## Protein content of human HCT116 colon cancer cells carrying FKBP12F36V-tagged SPATA5, DMSO control (rows 1–291 of 5533)

HCT116 is a human colorectal carcinoma line. In these cells both copies of SPATA5 were tagged with FKBP12F36V, a degron that lets the dTAG-V1 degrader remove the protein within hours. SPATA5 is an AAA ATPase in the 55LCC complex, which acts in late maturation of the large ribosomal subunit. This sample is the solvent-treated control, so it shows the ordinary whole-cell proteome of these edited cells.

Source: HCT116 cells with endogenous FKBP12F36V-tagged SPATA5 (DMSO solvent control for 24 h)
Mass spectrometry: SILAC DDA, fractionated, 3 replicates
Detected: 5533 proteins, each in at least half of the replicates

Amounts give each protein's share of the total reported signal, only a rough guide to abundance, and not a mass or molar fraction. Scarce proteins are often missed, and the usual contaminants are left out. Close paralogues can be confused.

Rank	Symbol	Accession	Name	Share (%)
1	ACTB	P60709	Actin, cytoplasmic 1	2.8
2	KRT8	P05787	Keratin, type II cytoskeletal 8	1.3
3	KRT18	P05783	Keratin, type I cytoskeletal 18	1.1
4	HSP90AA1	P07900	Heat shock protein HSP 90-alpha	1
5	PLEC	Q15149	Plectin	0.89
6	KRT19	P08727	Keratin, type I cytoskeletal 19	0.83
7	HSPD1	P10809	60 kDa heat shock protein, mitochondrial	0.83
8	EEF1A1/EEF1A1P5	P68104	Elongation factor 1-alpha 1	0.76
9	FASN	P49327	Fatty acid synthase	0.75
10	HSPA8	P11142	Heat shock cognate 71 kDa protein	0.72
11	HSP90AB1	P08238	Heat shock protein HSP 90-beta	0.72
12	EZR	P15311	Ezrin	0.67
13	PKM	P14618	Pyruvate kinase PKM	0.67
14	TUBB4B	P68371	Tubulin beta-4B chain	0.66
15	AHNAK	Q09666	Neuroblast differentiation-associated protein AHNAK	0.65
16	ANXA2/ANXA2P2	P07355	Annexin A2	0.65
17	TUBA1C	Q9BQE3	Tubulin alpha-1C chain	0.62
18	NCL	P19338	Nucleolin	0.55
19	EEF2	P13639	Elongation factor 2	0.51
20	FLNA	P21333	Filamin-A	0.5
21	ENO1	P06733	Alpha-enolase	0.49
22	MYH9	P35579	Myosin-9	0.49
23	GAPDH	P04406	Glyceraldehyde-3-phosphate dehydrogenase	0.48
24	H2AC6/H2AC25/H2AC4	Q93077	Histone H2A type 1-C	0.44
25	H2BC21	Q16778	Histone H2B type 2-E	0.44
26	HNRNPA2B1	P22626	Heterogeneous nuclear ribonucleoproteins A2/B1	0.44
27	LMNA	P02545	Prelamin-A/C	0.41
28	NPM1	P06748	Nucleophosmin	0.41
29	ALDOA	P04075	Fructose-bisphosphate aldolase A	0.38
30	HSPA5	P11021	Endoplasmic reticulum chaperone BiP	0.37
31	ATP5F1B	P06576	ATP synthase F(1) complex subunit beta, mitochondrial	0.37
32	TPI1	P60174	Triosephosphate isomerase	0.37
33	TUFM	P49411	Elongation factor Tu, mitochondrial	0.36
34	LDHB	P07195	L-lactate dehydrogenase B chain	0.35
35	MDH2	P40926	Malate dehydrogenase, mitochondrial	0.35
36	H1-2	P16403	Histone H1.2	0.35
37	NME2	P22392	Nucleoside diphosphate kinase B	0.34
38	CSE1L	P55060	Exportin-2	0.34
39	P4HB	P07237	Protein disulfide-isomerase	0.34
40	CCT2	P78371	T-complex protein 1 subunit beta	0.33
41	HNRNPU	Q00839	Heterogeneous nuclear ribonucleoprotein U	0.33
42	PGK1	P00558	Phosphoglycerate kinase 1	0.32
43	PRDX1	Q06830	Peroxiredoxin-1	0.32
44	FLNB	O75369	Filamin-B	0.32
45	HSP90B1	P14625	Endoplasmin	0.32
46	CFL1	P23528	Cofilin-1	0.32
47	HSPA9	P38646	Stress-70 protein, mitochondrial	0.31
48	CCT3	P49368	T-complex protein 1 subunit gamma	0.31
49	HNRNPM	P52272	Heterogeneous nuclear ribonucleoprotein M	0.3
50	PRKDC	P78527	DNA-dependent protein kinase catalytic subunit	0.3
51	H4C1	P62805	Histone H4	0.29
52	STIP1	P31948	Stress-induced-phosphoprotein 1	0.29
53	HSPE1	P61604	10 kDa heat shock protein, mitochondrial	0.29
54	ANXA1	P04083	Annexin A1	0.29
55	LRPPRC	P42704	Leucine-rich PPR motif-containing protein, mitochondrial	0.29
56	HNRNPK	P61978	Heterogeneous nuclear ribonucleoprotein K	0.28
57	HNRNPA1/HNRNPA1L2/HNRNPA1L3	P09651	Heterogeneous nuclear ribonucleoprotein A1	0.27
58	CCT8	P50990	T-complex protein 1 subunit theta	0.27
59	S100A6	P06703	Protein S100-A6	0.27
60	ATP5F1A	P25705	ATP synthase F(1) complex subunit alpha, mitochondrial	0.26
61	LDHA	P00338	L-lactate dehydrogenase A chain	0.26
62	CCT5	P48643	T-complex protein 1 subunit epsilon	0.26
63	TPM3	A0A087WWU8	Tropomyosin 3	0.26
64	HSPA1B/HSPA1A	P0DMV9	Heat shock 70 kDa protein 1B	0.26
65	TKT	P29401	Transketolase	0.25
66	XRCC6	P12956	X-ray repair cross-complementing protein 6	0.25
67	EIF5A/EIF5AL1	P63241	Eukaryotic translation initiation factor 5A-1	0.25
68	SLC25A5	P05141	ADP/ATP translocase 2	0.24
69	TRIM28	Q13263	Transcription intermediary factor 1-beta	0.24
70	ACTN4	O43707	Alpha-actinin-4	0.24
71	PPIA	P62937	Peptidyl-prolyl cis-trans isomerase A	0.24
72	RPL4	P36578	Large ribosomal subunit protein uL4	0.23
73	HNRNPD	Q14103	Heterogeneous nuclear ribonucleoprotein D0	0.23
74	AKAP12	Q02952	A-kinase anchor protein 12	0.23
75	RPL6	Q02878	Large ribosomal subunit protein eL6	0.22
76	H3-7	Q5TEC6	Histone H3-7	0.22
77	SFN	P31947	14-3-3 protein sigma	0.22
78	EIF3A	Q14152	Eukaryotic translation initiation factor 3 subunit A	0.22
79	CPOX	P36551	Oxygen-dependent coproporphyrinogen-III oxidase, mitochondrial	0.21
80	DDX5	P17844	Probable ATP-dependent RNA helicase DDX5	0.21
81	HMGB1/HMGB1P1	P09429	High mobility group protein B1	0.21
82	PABPC1	P11940	Polyadenylate-binding protein 1	0.21
83	SFPQ	P23246	Splicing factor, proline- and glutamine-rich	0.2
84	IMPDH2	P12268	Inosine-5'-monophosphate dehydrogenase 2	0.2
85	PTMA	P06454	Prothymosin alpha	0.2
86	VCP	P55072	Transitional endoplasmic reticulum ATPase	0.2
87	PDIA3	P30101	Protein disulfide-isomerase A3	0.2
88	HNRNPC	P07910	Heterogeneous nuclear ribonucleoproteins C1/C2	0.19
89	CLTC	Q00610	Clathrin heavy chain 1	0.19
90	EEF1G	P26641	Elongation factor 1-gamma	0.19
91	SYNCRIP	O60506	Heterogeneous nuclear ribonucleoprotein Q	0.19
92	RPLP0/RPLP0P6	P05388	Large ribosomal subunit protein uL10	0.19
93	RPSA	P08865	Small ribosomal subunit protein uS2	0.18
94	RPS3A	P61247	Small ribosomal subunit protein eS1	0.18
95	PHB1	P35232	Prohibitin 1	0.18
96	ILF3	Q12906	Interleukin enhancer-binding factor 3	0.17
97	GPI	P06744	Glucose-6-phosphate isomerase	0.17
98	CCT4	P50991	T-complex protein 1 subunit delta	0.17
99	SERBP1	Q8NC51	SERPINE1 mRNA-binding protein 1	0.17
100	CCT7	Q99832	T-complex protein 1 subunit eta	0.17
101	PRDX2	P32119	Peroxiredoxin-2	0.17
102	PARK7	Q99497	Parkinson disease protein 7	0.16
103	UBA1	P22314	Ubiquitin-like modifier-activating enzyme 1	0.16
104	XRCC5	P13010	X-ray repair cross-complementing protein 5	0.16
105	RPL3	P39023	Large ribosomal subunit protein uL3	0.16
106	YWHAZ	P63104	14-3-3 protein zeta/delta	0.16
107	HNRNPA3	P51991	Heterogeneous nuclear ribonucleoprotein A3	0.15
108	HSPA4	P34932	Heat shock 70 kDa protein 4	0.15
109	MTHFD1	P11586	C-1-tetrahydrofolate synthase, cytoplasmic	0.15
110	PRDX6	P30041	Peroxiredoxin-6	0.15
111	S100A4	P26447	Protein S100-A4	0.15
112	DHX9	Q08211	ATP-dependent RNA helicase A	0.15
113	PSMD2	Q13200	26S proteasome non-ATPase regulatory subunit 2	0.15
114	RPS3	P23396	Small ribosomal subunit protein uS3	0.15
115	CKB	P12277	Creatine kinase B-type	0.15
116	ATIC	P31939	Bifunctional purine biosynthesis protein ATIC	0.15
117	CCT6A	P40227	T-complex protein 1 subunit zeta	0.15
118	RPL5	P46777	Large ribosomal subunit protein uL18	0.14
119	CALR	P27797	Calreticulin	0.14
120	ACLY	P53396	ATP-citrate synthase	0.14
121	KHSRP	Q92945	Far upstream element-binding protein 2	0.14
122	TUBB2A/TUBB2B	Q13885	Tubulin beta-2A chain	0.14
123	PFN1	P07737	Profilin-1	0.14
124	PPIB	P23284	Peptidyl-prolyl cis-trans isomerase B	0.14
125	PARP1	P09874	Poly [ADP-ribose] polymerase 1	0.14
126	RPL18	Q07020	Large ribosomal subunit protein eL18	0.14
127	MAP4	P27816	Microtubule-associated protein 4	0.14
128	GANAB	Q14697	Neutral alpha-glucosidase AB	0.14
129	VARS1	P26640	Valine--tRNA ligase	0.14
130	DYNC1H1	Q14204	Cytoplasmic dynein 1 heavy chain 1	0.13
131	GART	P22102	Trifunctional purine biosynthetic protein adenosine-3	0.13
132	DDX21	Q9NR30	Nucleolar RNA helicase 2	0.13
133	GCN1	Q92616	Stalled ribosome sensor GCN1	0.13
134	PCNA	P12004	Proliferating cell nuclear antigen	0.13
135	PDIA4	P13667	Protein disulfide-isomerase A4	0.13
136	TLN1	Q9Y490	Talin-1	0.13
137	RPS18	P62269	Small ribosomal subunit protein uS13	0.13
138	RUVBL1	Q9Y265	RuvB-like 1	0.13
139	NONO	Q15233	Non-POU domain-containing octamer-binding protein	0.13
140	EIF4A1	P60842	Eukaryotic initiation factor 4A-I	0.13
141	PPP2R1A	P30153	Serine/threonine-protein phosphatase 2A 65 kDa regulatory subunit A alpha isoform	0.13
142	RPS4X	P62701	Small ribosomal subunit protein eS4, X isoform	0.13
143	IMMT	Q16891	MICOS complex subunit MIC60	0.13
144	RPS20	P60866	Small ribosomal subunit protein uS10	0.12
145	AHCY	P23526	Adenosylhomocysteinase	0.12
146	TMSB10	P63313	Thymosin beta-10	0.12
147	RPL7A	P62424	Large ribosomal subunit protein eL8	0.12
148	RPL10A	P62906	Large ribosomal subunit protein uL1	0.12
149	VCL	P18206	Vinculin	0.12
150	EPRS1	P07814	Bifunctional glutamate/proline--tRNA ligase	0.12
151	YWHAE	P62258	14-3-3 protein epsilon	0.12
152	MKI67	P46013	Proliferation marker protein Ki-67	0.12
153	PA2G4	Q9UQ80	Proliferation-associated protein 2G4	0.12
154	RPLP2	P05387	Large ribosomal subunit protein P2	0.12
155	RPS27A/UBC	P62979	Ubiquitin-ribosomal protein eS31 fusion protein	0.12
156	RPS2	P15880	Small ribosomal subunit protein uS5	0.12
157	RPL13	P26373	Large ribosomal subunit protein eL13	0.12
158	RPS13	P62277	Small ribosomal subunit protein uS15	0.12
159	MSN	P26038	Moesin	0.12
160	RPS19	P39019	Small ribosomal subunit protein eS19	0.12
161	IQGAP1	P46940	Ras GTPase-activating-like protein IQGAP1	0.12
162	LMNB2	Q03252	Lamin-B2	0.12
163	RPS9	P46781	Small ribosomal subunit protein uS4	0.11
164	CANX	P27824	Calnexin	0.11
165	ANXA5	P08758	Annexin A5	0.11
166	KPNB1	Q14974	Importin subunit beta-1	0.11
167	TCP1	P17987	T-complex protein 1 subunit alpha	0.11
168	TXN	P10599	Thioredoxin	0.11
169	MATR3	P43243	Matrin-3	0.11
170	PAICS	P22234	Bifunctional phosphoribosylaminoimidazole carboxylase/phosphoribosylaminoimidazole succinocarboxamide synthetase	0.11
171	ANXA3	P12429	Annexin A3	0.11
172	PLIN3	O60664	Perilipin-3	0.11
173	LMNB1	P20700	Lamin-B1	0.11
174	FSCN1	Q16658	Fascin	0.11
175	HNRNPH1	P31943	Heterogeneous nuclear ribonucleoprotein H	0.11
176	TPR	P12270	Nucleoprotein TPR	0.11
177	SPTAN1	Q13813	Spectrin alpha chain, non-erythrocytic 1	0.11
178	SHMT2	P34897	Serine hydroxymethyltransferase, mitochondrial	0.11
179	DDX3X	O00571	ATP-dependent RNA helicase DDX3X	0.11
180	FLNC	Q14315	Filamin-C	0.11
181	LRRC59	Q96AG4	Leucine-rich repeat-containing protein 59	0.11
182	TOP1	P11387	DNA topoisomerase 1	0.11
183	SF3B2	Q13435	Splicing factor 3B subunit 2	0.1
184	RPS14	P62263	Small ribosomal subunit protein uS11	0.1
185	SPTBN1	Q01082	Spectrin beta chain, non-erythrocytic 1	0.1
186	ATP1A1	P05023	Sodium/potassium-transporting ATPase subunit alpha-1	0.1
187	HSPH1	Q92598	Heat shock protein 105 kDa	0.1
188	RARS1	P54136	Arginine--tRNA ligase, cytoplasmic	0.1
189	FABP5	Q01469	Fatty acid-binding protein 5	0.1
190	PHB2	Q99623	Prohibitin-2	0.1
191	IPO5	O00410	Importin-5	0.1
192	RPL17	P18621	Large ribosomal subunit protein uL22	0.1
193	HNRNPA0	Q13151	Heterogeneous nuclear ribonucleoprotein A0	0.099
194	HSPB1	P04792	Heat shock protein beta-1	0.099
195	AARS1	P49588	Alanine--tRNA ligase, cytoplasmic	0.098
196	H2BC4	P62807	Histone H2B type 1-C/E/F/G/I	0.098
197	RPS17	P08708	Small ribosomal subunit protein eS17	0.097
198	RBMX	P38159	RNA-binding motif protein, X chromosome	0.097
199	CDC37	Q16543	Hsp90 co-chaperone Cdc37	0.096
200	RPS12	P25398	Small ribosomal subunit protein eS12	0.096
201	CALM3/CALM2/CALM1	P0DP25	Calmodulin-3	0.096
202	RPL12	P30050	Large ribosomal subunit protein uL11	0.096
203	GSTP1	P09211	Glutathione S-transferase P	0.096
204	TRAP1	Q12931	Heat shock protein 75 kDa, mitochondrial	0.095
205	RRBP1	Q9P2E9	Ribosome-binding protein 1	0.095
206	PSMD11	O00231	26S proteasome non-ATPase regulatory subunit 11	0.093
207	PSMC1	P62191	26S proteasome regulatory subunit 4	0.093
208	HNRNPR	O43390	Heterogeneous nuclear ribonucleoprotein R	0.092
209	FKBP4	Q02790	Peptidyl-prolyl cis-trans isomerase FKBP4	0.092
210	RPS10-NUDT3	A0A1W2PQS6	Small ribosomal subunit protein eS10	0.092
211	CS	O75390	Citrate synthase, mitochondrial	0.091
212	EEF1A2	Q05639	Elongation factor 1-alpha 2	0.091
213	FBL	P22087	rRNA 2'-O-methyltransferase fibrillarin	0.091
214	RPL8	P62917	Large ribosomal subunit protein uL2	0.09
215	RPL19	P84098	Large ribosomal subunit protein eL19	0.09
216	MCM3	P25205	DNA replication licensing factor MCM3	0.09
217	RPL10	P27635	Large ribosomal subunit protein uL16	0.088
218	CAP1	Q01518	Adenylyl cyclase-associated protein 1	0.088
219	PFKP	Q01813	ATP-dependent 6-phosphofructokinase, platelet type	0.088
220	RUVBL2	Q9Y230	RuvB-like 2	0.088
221	HYOU1	Q9Y4L1	Hypoxia up-regulated protein 1	0.088
222	RPS25	P62851	Small ribosomal subunit protein eS25	0.088
223	RPS11	P62280	Small ribosomal subunit protein uS17	0.087
224	RSL1D1	O76021	Ribosomal L1 domain-containing protein 1	0.087
225	SLC2A1	P11166	Solute carrier family 2, facilitated glucose transporter member 1	0.087
226	SRSF2	Q01130	Serine/arginine-rich splicing factor 2	0.087
227	SRSF1	Q07955	Serine/arginine-rich splicing factor 1	0.086
228	RPL7	P18124	Large ribosomal subunit protein uL30	0.086
229	PRDX5	P30044	Peroxiredoxin-5, mitochondrial	0.085
230	PDCD6IP	Q8WUM4	Programmed cell death 6-interacting protein	0.085
231	SF3B1	O75533	Splicing factor 3B subunit 1	0.085
232	NPEPPS	P55786	Puromycin-sensitive aminopeptidase	0.084
233	SNRNP200	O75643	U5 small nuclear ribonucleoprotein 200 kDa helicase	0.084
234	EEF1D	E9PRY8	Elongation factor 1-delta	0.084
235	TALDO1	P37837	Transaldolase	0.084
236	RPN1	P04843	Dolichyl-diphosphooligosaccharide--protein glycosyltransferase subunit 1	0.084
237	RPS5	P46782	Small ribosomal subunit protein uS7	0.084
238	EIF4G1	Q04637	Eukaryotic translation initiation factor 4 gamma 1	0.083
239	TPT1	P13693	Translationally-controlled tumor protein	0.083
240	RPL26	P61254	Large ribosomal subunit protein uL24	0.083
241	HNRNPF	P52597	Heterogeneous nuclear ribonucleoprotein F	0.083
242	EIF3C/EIF3CL	Q99613	Eukaryotic translation initiation factor 3 subunit C	0.083
243	RPL15	P61313	Large ribosomal subunit protein eL15	0.083
244	RPL28	P46779	Large ribosomal subunit protein eL28	0.083
245	EEF1B2	P24534	Elongation factor 1-beta	0.082
246	HNRNPAB	Q99729	Heterogeneous nuclear ribonucleoprotein A/B	0.081
247	EIF5B	O60841	Eukaryotic translation initiation factor 5B	0.081
248	ACTN1	P12814	Alpha-actinin-1	0.081
249	NOLC1	A0A0A0MRM9	Nucleolar and coiled-body phosphoprotein 1	0.08
250	RPL11	P62913	Large ribosomal subunit protein uL5	0.079
251	SEPTIN9	Q9UHD8	Septin-9	0.079
252	YARS1	P54577	Tyrosine--tRNA ligase, cytoplasmic	0.079
253	GARS1	P41250	Glycine--tRNA ligase	0.079
254	GOT2	P00505	Aspartate aminotransferase, mitochondrial	0.078
255	MCM7	P33993	DNA replication licensing factor MCM7	0.078
256	MYOF	Q9NZM1	Myoferlin	0.078
257	RPS15	P62841	Small ribosomal subunit protein uS19	0.077
258	SSRP1	Q08945	FACT complex subunit SSRP1	0.077
259	RBBP4	Q09028	Histone-binding protein RBBP4	0.077
260	CLIC1	O00299	Chloride intracellular channel protein 1	0.077
261	PEBP1	P30086	Phosphatidylethanolamine-binding protein 1	0.077
262	SRSF3	P84103	Serine/arginine-rich splicing factor 3	0.077
263	NAP1L1	F8VV59	Nucleosome assembly protein 1 like 1	0.076
264	HSPA6	P17066	Heat shock 70 kDa protein 6	0.076
265	DDX39A	O00148	ATP-dependent RNA helicase DDX39A	0.076
266	RPL13A	P40429	Large ribosomal subunit protein uL13	0.075
267	RAN	P62826	GTP-binding nuclear protein Ran	0.075
268	NOP56	O00567	Nucleolar protein 56	0.075
269	HMGN2	P05204	Non-histone chromosomal protein HMG-17	0.075
270	DHX15	O43143	ATP-dependent RNA helicase DHX15	0.074
271	CTNNA1	P35221	Catenin alpha-1	0.074
272	STMN1	P16949	Stathmin	0.074
273	IARS1	P41252	Isoleucine--tRNA ligase, cytoplasmic	0.074
274	KARS1	Q15046	Lysine--tRNA ligase	0.074
275	DBN1	Q16643	Drebrin	0.074
276	PGAM1	P18669	Phosphoglycerate mutase 1	0.073
277	PYCR1	P32322	Pyrroline-5-carboxylate reductase 1, mitochondrial	0.073
278	BANF1	O75531	Barrier-to-autointegration factor	0.073
279	GDI2	P50395	Rab GDP dissociation inhibitor beta	0.073
280	PHGDH	O43175	D-3-phosphoglycerate dehydrogenase	0.073
281	SRRM2	Q9UQ35	Serine/arginine repetitive matrix protein 2	0.072
282	PYGL	P06737	Glycogen phosphorylase, liver form	0.072
283	PCBP2	Q15366	Poly(rC)-binding protein 2	0.072
284	C1QBP	Q07021	Complement component 1 Q subcomponent-binding protein, mitochondrial	0.072
285	EIF3B	P55884	Eukaryotic translation initiation factor 3 subunit B	0.072
286	NUDC	Q9Y266	Nuclear migration protein nudC	0.072
287	PSMA1	P25786	Proteasome subunit alpha type-1	0.072
288	GLO1	Q04760	Lactoylglutathione lyase	0.071
289	ST13/ST13P5/ST13P4	P50502	Hsc70-interacting protein	0.071
290	PSMC2	P35998	26S proteasome regulatory subunit 7	0.071
291	PRPF8	Q6P2Q9	Pre-mRNA-processing-splicing factor 8	0.071

Cytoskeletal proteins lead the list, with cytoplasmic actin first and the simple-epithelium keratins 8, 18 and 19 close behind, as expected for a colon carcinoma line. Chaperones (HSP90, HSP60, HSC70), glycolytic enzymes and translation elongation factors are also prominent among the top places.